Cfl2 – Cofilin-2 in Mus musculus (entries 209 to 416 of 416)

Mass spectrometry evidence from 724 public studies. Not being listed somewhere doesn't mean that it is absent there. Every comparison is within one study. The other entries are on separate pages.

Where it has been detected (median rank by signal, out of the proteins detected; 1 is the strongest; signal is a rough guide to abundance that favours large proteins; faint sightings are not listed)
- fibroblasts  no. 2100 of 6400 (2 studies, 2000 to 2300)
- pulmonary artery smooth muscle cells  no. 1300 of 2200 (1 study)
- colonic mucus  no. 1100 of 1500 (1 study)
- NSC-34 cells  no. 2200 of 6300 (1 study)
- pancreas  no. 2400 of 7400 (2 studies, 2000 to 2900)
- dentate gyrus granule cell layer  no. 1800 of 3700 (1 study)
- retina  no. 1900 of 4500 (10 studies, middle half 1400 to 3000)
- Neuro-2a cells  no. 2100 of 5200 (2 studies, 1900 to 2300)
- cortical thymic epithelial cells  no. 1600 of 2900 (1 study)
- kidney (Mus musculus with Mouse kidney parvovirus)  no. 1300 of 2100 (1 study)
- submandibular gland  no. 1800 of 3900 (1 study)
- gastric epithelial cells  no. 2000 of 4400 (1 study)
- cortical neurons (Mus musculus with West Nile virus)  no. 2100 of 4800 (1 study)
- Hoxb8-derived macrophages  no. 2100 of 5100 (2 studies, 2100 to 2200)
- spleen  no. 2600 of 7500 (9 studies, middle half 1800 to 3800)
- liver endothelial cells  no. 2000 of 4100 (1 study)
- fetal liver HSPCs  no. 1900 of 3800 (1 study)
- embryonic stem cells  no. 2200 of 5100 (22 studies, middle half 1800 to 2700)
- microglia  no. 2400 of 6100 (8 studies, middle half 2100 to 3200)
- ML-1 cells  no. 2600 of 7000 (1 study)
- LM3 cells  no. 2400 of 5800 (1 study)
- BV-2 cells  no. 2700 of 7100 (2 studies, 2100 to 3200)
- sublingual gland  no. 2000 of 3900 (1 study)
- kidney medullary cells  no. 2100 of 4200 (1 study)
- alveolar type 2 cells  no. 2000 of 3700 (1 study)
- gonadal white adipocytes  no. 2900 of 7600 (1 study)
- distal colon  no. 2600 of 6000 (1 study)
- glomerular endothelial cells  no. 2100 of 4000 (1 study)
- KPK cells  no. 2100 of 3700 (1 study)
- sperm  no. 2200 of 3800 (2 studies, 1700 to 2800)
- LLC cells  no. 2700 of 5500 (1 study)
- Paneth cells (Mus musculus with Salmonella enterica)  no. 2500 of 4600 (1 study)
- KP-1 cells  no. 2200 of 3600 (1 study)
- lung neutrophils  no. 2300 of 3800 (1 study)
- proximal colon  no. 3000 of 5900 (1 study)
- Paneth cells  no. 2600 of 4600 (1 study)
- thymus  no. 3500 of 7900 (2 studies, 2900 to 4000)
- ileum  no. 3100 of 6100 (1 study)
- alveolar macrophages  no. 2500 of 4000 (1 study)
- CD8+ T cells  no. 3600 of 7700 (3 studies, 3000 to 3700)
- peritoneal macrophages  no. 3400 of 6800 (1 study)
- splenic red pulp macrophages  no. 3300 of 6400 (1 study)
- colon epithelial cells  no. 3300 of 6200 (2 studies, 1200 to 5400)
- gastruloids  no. 3100 of 5000 (1 study)
- intestinal epithelial cells  no. 3900 of 7300 (1 study)
- spinal cord macrophages  no. 4200 of 8400 (1 study)
- pelvis  no. 3700 of 6100 (1 study)
- small intestine epithelium  no. 3300 of 4900 (1 study)
- forearm bone  no. 3900 of 6400 (1 study)
- bone marrow-derived macrophages  no. 4100 of 6400 (4 studies, 2200 to 4500)
- IMG microglial cells  no. 4600 of 7700 (2 studies, 4100 to 5000)
- blood progenitor cells  no. 5500 of 8300 (1 study)

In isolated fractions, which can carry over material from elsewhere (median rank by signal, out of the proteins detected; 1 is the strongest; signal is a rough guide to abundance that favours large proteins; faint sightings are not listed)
- cultured cancer cell lines, extracellular vesicles  no. 66 of 1400 (1 study)
- skeletal muscle, soluble fraction  no. 140 of 3100 (1 study)
- skeletal muscle, cytosol  no. 120 of 1500 (1 study)
- blood serum, VLDL  no. 97 of 960 (1 study)
- Melan-A cells, extracellular vesicles  no. 94 of 830 (1 study)
- gastrocnemius muscle, soluble fraction  no. 220 of 4300 (1 study)
- striatum, synaptosomes  no. 290 of 7800 (1 study)
- hippocampus, cytosol  no. 350 of 7800 (1 study)
- skeletal muscle, myofibrillar fraction  no. 140 of 1100 (1 study)
- blood serum, LDL  no. 87 of 400 (1 study)
- brain and spinal cord, myelin  no. 320 of 4400 (1 study)
- cerebral cortex, cytosol  no. 460 of 8200 (1 study)
- cortical neuron neurites, neurites  no. 340 of 4500 (1 study)
- 67NR cells, extracellular vesicles  no. 120 of 510 (1 study)
- cortical neuron soma, soma  no. 400 of 5800 (1 study)
- K7M2 cells, extracellular vesicles  no. 150 of 700 (1 study)
- 9091 pancreatic cancer cells, culture medium  no. 300 of 2700 (1 study)
- fibroblasts, culture medium  no. 270 of 1900 (2 studies, 79 to 450)
- cortical cultures, culture medium (Mus musculus with Human alphaherpesvirus 1)  no. 310 of 2600 (1 study)
- embryonic fibroblasts, cytoplasm  no. 280 of 2000 (1 study)
- C2C12 cells, nucleus  no. 490 of 5800 (1 study)
- small intestinal epithelial cells, cytosol  no. 500 of 4900 (1 study)
- MIN6 cells, culture medium  no. 240 of 1100 (1 study)
- astrocytes, culture medium  no. 430 of 3400 (1 study)
- cortical cultures, culture medium  no. 380 of 2500 (1 study)
- triceps brachii muscle, soluble fraction  no. 200 of 720 (1 study)
- skeletal muscle, insoluble fraction  no. 320 of 1800 (1 study)
- B16-F10 cells, extracellular vesicles  no. 290 of 1400 (2 studies, 210 to 380)
- cerebral cortex, synaptosomes  no. 710 of 8100 (1 study)
- heart, decellularized extracellular matrix  no. 410 of 2600 (1 study)
- liver, cytoplasm  no. 670 of 6600 (1 study)
- brain microvessels, microvascular fragments  no. 790 of 9100 (1 study)
- liver, extracellular vesicles  no. 330 of 1400 (1 study)
- frontal cortex, synaptosomes  no. 500 of 3000 (1 study)
- mesothelial cells, membranes  no. 560 of 3700 (1 study)
- C2C12 myotubes, culture medium  no. 320 of 1200 (1 study)
- C2C12 cells, cytoplasm  no. 780 of 6900 (1 study)
- gonadal white adipocytes, culture medium  no. 780 of 6900 (1 study)
- 4T1 cells, extracellular vesicles  no. 320 of 1100 (1 study)
- mesothelial cells, cytosol  no. 620 of 4200 (1 study)
- hippocampus, soluble fraction  no. 390 of 1500 (1 study)
- hippocampus, synaptosomes  no. 750 of 5000 (3 studies, 560 to 870)
- inferior colliculus, synaptosome-enriched P2 fraction  no. 770 of 4700 (1 study)
- heart left ventricle, soluble fraction  no. 700 of 3800 (1 study)
- heart, membranes  no. 710 of 3800 (2 studies, 660 to 750)
- B16-F1R2 cells, extracellular vesicles  no. 460 of 1500 (1 study)
- lung, nuclear extract  no. 1000 of 7400 (1 study)
- dental epithelium, nucleus  no. 550 of 2000 (1 study)
- brain, synaptic vesicles  no. 690 of 3100 (1 study)
- cancer-associated fibroblasts, culture medium  no. 740 of 3400 (1 study)
- heart, mitochondria  no. 600 of 2100 (2 studies, 310 to 900)
- kidney, nuclear extract  no. 1200 of 7200 (1 study)
- iKras PDAC cells, OOPS organic phase  no. 740 of 2600 (1 study)
- pancreatic cancer cells, culture medium  no. 770 of 2800 (1 study)
- small intestinal epithelial cells, membranes  no. 1200 of 6400 (1 study)
- brain, extracellular vesicles  no. 990 of 3700 (1 study)
- embryonic fibroblasts, membranes  no. 1000 of 3700 (1 study)
- liver, membranes  no. 1000 of 3500 (1 study)
- brain, synaptoneurosomes  no. 1200 of 4300 (1 study)
- liver, nuclear extract  no. 1600 of 6500 (1 study)
- brain endothelial cells, extracellular vesicles  no. 1400 of 4900 (1 study)
- cerebral cortex, synaptoneurosomes  no. 1900 of 8600 (1 study)

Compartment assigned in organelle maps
- actin cytoskeleton  kidney, liver, tibialis anterior muscle, E14TG2a cells

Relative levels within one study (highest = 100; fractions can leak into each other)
- germinal vesicle oocytes 100, metaphase II oocytes 91, 1-cell embryo 83, 2-cell embryo 70, down to blastocyst 22
- podocytes 100, mesangial cells 62, glomerular endothelial cells 17
- skeletal muscle 100, cerebellum 54, telencephalon 40, heart 38, down to lung 30
- MII oocytes 100, 4-cell embryo 98, morula 88, late 2-cell embryo 87, down to blastocyst 31
- muscle-tendon junction 100, skeletal muscle 73, tendon 22
- cultured microglia 100, microglia 58, BV-2 cells 30
- brain 100, liver 72, kidney 52
- skeletal muscle 100, heart 35, stomach 14, large intestine 12, down to spleen 3
- dorsal spinal cord 100, sciatic nerve 61, dorsal root ganglion 43, paw skin 20
- fractions of neural stem cells: cytosol 100, whole 46, nucleus 14
- tectum 100, striatum 84, cerebellum 77, septum 66, down to olfactory bulb 49

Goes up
- primary B cells from mouse lymph nodes, activated in culture | LPS + IL-4 stimulation vs naive | 4.8-fold (n=3)
- membrane fraction of bone marrow cells from INR leukemic mice co-cultured with bone marrow endothelial cells | Compound 27 Elovl1 inhibitor (7 days) vs vehicle | 1.9-fold (n=3)
- distal colon of mice | treated vs untreated | 1.7-fold (n=8)
- mouse embryonic stem cell-derived gastruloids | 72 h vs 0 h | 1.7-fold (n=3)
- mouse embryonic stem cell-derived gastruloids | 96 h vs 0 h | 1.7-fold (n=3)
- mouse embryonic stem cell-derived gastruloids | 120 h vs 0 h | 2.5-fold (n=3)
- heart tissue of mice | heterozygous Chchd10 mutant knock-in vs wild type | 1.8-fold (n=4)
- hearts of mice | AAV wild-type Rbm20 vs PBS, in wild-type mice | 1.3-fold (n=4)
- immortalized bone-marrow-derived macrophages from mice | Pam3CSK4 (100 ng/mL, 6 h) vs untreated | 3.9-fold (n=3)
- immortalized bone-marrow-derived macrophages from mice | Pam3CSK4 priming then transfected lipid IVa vs untreated | 3-fold (n=3)
- liver of LAP-tTA/tetO-MYC mice | MYC-driven hepatocellular carcinoma (MYC on) vs normal liver (MYC off) | 2.9-fold (n=9)
- liver of adult C57BL/6 mice | NRF1 knockout vs control | 1.9-fold (n=12)
- cytoplasmic fraction of livers from 3-month-old C57BL/6 mice | hepatocyte-specific Atg7 knockout vs control | 1.5-fold
- mouse MIN6 pancreatic beta-cells | Tmed6 knockdown vs control | 1.6-fold (n=4)
- SILAC heavy-labelled mouse MIN6 insulinoma cells | lean-mouse adipocyte EVs (ultracentrifugation) vs vehicle | 1.9-fold (n=4)
- neocortex lysate of CD-1 mice | E15.5 vs E14 | 1.5-fold (n=3)
- polysome fraction from neocortex of CD-1 mice | E17 vs E15.5 | 2.1-fold (n=3)
- mouse NIH-3T3 fibroblasts | valinomycin vs vehicle | 2-fold (n=3)
- oocytes isolated from mouse ovaries | postnatal day 5 vs day 2 | 1.8-fold (n=6)
- pancreatic islets of female mice | beta-cell Vps41 knockout vs floxed control | 1.9-fold (n=3)
- primary hepatocytes isolated from liver of adult male C57BL/6NTac mice and 2D-cultured vs liver of adult male C57BL/6NTac mice | 24 h 2D culture of primary hepatocytes vs whole liver | 2.2-fold (n=8)
- retina of dark-reared C57BL/6J mice at about postnatal day 37 | rd10 retinal degeneration vs wild type, both dark-reared | 1.6-fold (n=4)
- retinas of young adult C57BL/6J mice raised in the dark until P28 then in cyclic light | rd10 retinal degeneration vs wild type | 1.7-fold (n=6)
- retina of mice | Ddx41 KI/KI knock-in vs wild type | 1.5-fold (n=3)

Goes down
- splenic follicular B cells from mice, sorted and activated in culture with anti-IgM and IL-4 for 24 h | Myc knockout vs control | 2-fold (n=3)
- aorta segments of adult male Apoe-/- mice | angiotensin II infusion vs saline | 1.6-fold (n=48)
- aorta segments of adult male Ldlr-/- mice | angiotensin II infusion vs saline | 1.5-fold (n=48)
- primary B cells from mouse lymph nodes | activated vs naive | 2.8-fold (n=3)
- CD19+ B cells sorted from lymph nodes of adult C57BL/6 mice | LPS and IL-4 (24 h) vs naive | 2.1-fold (n=3)
- B cells purified from lymph nodes of adult C57BL/6 mice | anti-CD40 + IL-4 (40 h) vs naive | 3-fold (n=3)
- B cells purified from lymph nodes of adult C57BL/6 mice | anti-IgM + anti-CD40 + IL-4 (40 h) vs naive | 2-fold (n=3)
- B cells purified from lymph nodes of adult C57BL/6 mice | anti-IgM + IL-4 (40 h) vs naive | 2.4-fold (n=3)
- blastocysts from C57BL/6J female x PWK/PhJ male mice, cultured in vitro from 8-cell embryos vs full-grown oocytes of C57BL/6J female mice | blastocyst vs full-grown oocyte | 7.2-fold (n=2)
- single pre-implantation mouse embryos | mTOR inhibitor (5 days) vs normal E4.5 | 1.7-fold (n=4)
- EpCAM+ colonic epithelial cells sorted from distal colon of C57BL/6 mice | wild-type C. rodentium-attached cells (6 dpi) vs uninfected | 2.6-fold (n=3)
- EpCAM+ colonic epithelial cells sorted from distal colon of C57BL/6 mice | CRM12 C. rodentium-attached cells (6 dpi) vs uninfected | 2.8-fold (n=3)
- mouse embryonic fibroblasts and early iPSC colonies during reprogramming with Yamanaka factors | CYLD-deficient vs wild-type, day 3 of reprogramming | 2-fold (n=3)
- mouse embryonic fibroblasts and early iPSC colonies during reprogramming with Yamanaka factors | CYLD-deficient vs wild-type, day 4 of reprogramming | 2.9-fold (n=3)
- mouse embryonic fibroblasts and early iPSC colonies during reprogramming with Yamanaka factors | day 3 vs day 0 of reprogramming, CYLD-deficient | 1.7-fold (n=3)
- mouse E14Tg2a embryonic stem cells | 2iL to serum/LIF for 3 days vs 2iL | 1.8-fold (n=3)
- epididymal visceral white adipose tissue of mice | 4 weeks high-fat diet then 4 weeks chow vs 8 weeks regular chow | 2-fold (n=5)
- intestinal epithelial cells isolated from the colon of mice | wild-type Citrobacter rodentium infection vs uninfected | 2.4-fold (n=2)
- leukemia stem cell-enriched GFP+Kit+ bone marrow cells from mice transplanted with LSK cells transduced with an oncogene | AML1-ETO-driven vs MLL-AF9-driven leukemia | 1.6-fold (n=4)
- mitochondria isolated from liver of adult C3H/HeJ mice | DEN-induced tumor vs saline-treated liver | 3.9-fold (n=8)
- mitochondria isolated from liver of adult C3H/HeJ mice | DEN-induced tumor vs nontumor tissue of DEN-treated mice | 2-fold (n=9)
- liver of mice | CDAHFD vs regular chow | 1.7-fold (n=6)
- quiescent primary lung fibroblasts from mice, grown to confluence in culture | 32 °C vs 37 °C, both in 350 mOsm/l medium | 1.6-fold (n=2)
- oocyte-like cells (mini-oocytes) induced in culture from mouse embryonic stem cells vs fully grown oocytes collected from ovaries of mice | 4F mini-oocytes (day 21) vs in vivo fully grown oocytes | 2.4-fold (n=3)
- oocyte-like cells (mini-oocytes) induced in culture from mouse embryonic stem cells vs fully grown oocytes collected from ovaries of mice | 8F mini-oocytes (day 21) vs in vivo fully grown oocytes | 2-fold (n=3)
- sorted male germ cells from mouse testis | zygotene vs leptotene spermatocytes | 1.8-fold (n=3)
- superior mesenteric artery of 14-week-old mice | smooth muscle-specific LRP1 knockout vs wild type | 1.6-fold (n=4)

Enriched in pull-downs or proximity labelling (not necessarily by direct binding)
- biotin-labeled proteins enriched from mouse cerebellum after in vivo photo-proximity labeling with GRID2 nanobody Nb381-DBF and labeling reagent 2 | light irradiation (50 mA) vs 0 mA | quantified only in light 50 mA (n=2)

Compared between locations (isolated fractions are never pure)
- Mus musculus | brain capillary fraction vs whole brain lysate | 7.7-fold lower (n=4)
- Mus musculus | isolated brain endothelial cells vs full brain tissue | 3-fold lower (n=4)
- Mus musculus synaptic membranes | cerebellum vs hippocampus, males | 3.2-fold higher (n=4)
- Mus musculus | GFP-positive interneurons vs GFP-negative cells, both sham | 1.6-fold higher (n=6)
- Mus musculus | cTECs vs mTECs | 1.5-fold higher (n=3)
- Mus musculus | distal vs proximal colon epithelium | 1.5-fold higher (n=4)
- Mus musculus | dorsal spinal cord vs dorsal root ganglia | 2.2-fold higher (n=6)
- FACS-sorted cells from mouse embryonic stem cell-derived gastruloids | BFP-positive vs reporter-negative cells | 1.7-fold lower (n=3)
- Mus musculus | heart vs skeletal muscle | 2.4-fold lower (n=4)
- Mus musculus | kidney vs brain | 2-fold lower (n=2)
- Mus musculus | kidney vs brain | 1.9-fold lower (n=2)
- Mus musculus nuclear extract | kidney vs liver, ZT4 | 1.5-fold higher (n=3)
- heart tissue of mice | left atrium vs left ventricle | 1.7-fold lower (n=3)
- Mus musculus | liver vs brain | 1.3-fold lower (n=2)
- Mus musculus | liver vs brain | 1.4-fold lower (n=2)
- Mus musculus nuclear extract | lung vs liver, ZT7 | 1.9-fold higher (n=3)
- Mus musculus | mesangial cells vs endothelial cells | 3.6-fold higher (n=5)
- mouse neural stem cells | nucleus vs whole cell input | 3-fold lower (n=4)
- mouse neural stem cells | nucleus vs cytosol | 6.2-fold lower (n=4)
- Mus musculus | podocytes vs endothelial cells | 5.1-fold higher (n=5)
- Mus musculus T-cell blasts | TIS vs parental cell lysate | 11-fold higher (n=3)
- soleus muscle of mice, dissected into parts | tendon vs central muscle | 2.8-fold lower (n=4)
- soleus muscle of mice, dissected into parts | tendon vs muscle-tendon junction | 5.2-fold lower (n=4)

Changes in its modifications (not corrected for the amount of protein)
- S3 phosphorylation (P45591): 3T3-L1 adipocytes differentiated in culture from fibroblasts | BCNU and auranofin (2 h) vs untreated, both without insulin | 3.4-fold higher (n=4)
- S3 phosphorylation (P45591): 3T3-L1 adipocytes differentiated in culture from fibroblasts | BCNU and auranofin (2 h) vs untreated, both stimulated with insulin | 4.5-fold higher (n=4)
- S3 phosphorylation (P45591): mouse 3T3-L1 adipocytes differentiated in culture | dexamethasone vs untreated, both insulin-stimulated | 2-fold lower (n=4)
- S3 phosphorylation (P45591): mouse 3T3-L1 adipocytes differentiated in culture | antimycin A vs untreated, both insulin-stimulated | 2.8-fold lower (n=4)
- S3 phosphorylation (P45591): ULK1/ULK2 double knockout mouse embryonic fibroblasts | HBSS starvation (1 h) vs fed DMEM, in ULK1-re-expressing cells | 1.9-fold lower (n=5)
- S3 phosphorylation (P45591): quiescent primary lung fibroblasts from mice, grown to confluence in culture | 32 °C vs 37 °C, both in 350 mOsm/l medium | 1.9-fold lower (n=2)
- S3 phosphorylation (P45591): mouse NMuMG mammary epithelial cells stably expressing the indicated construct | Fgfr2 lacking exon 18 overexpression vs GFP | 1.6-fold higher (n=4)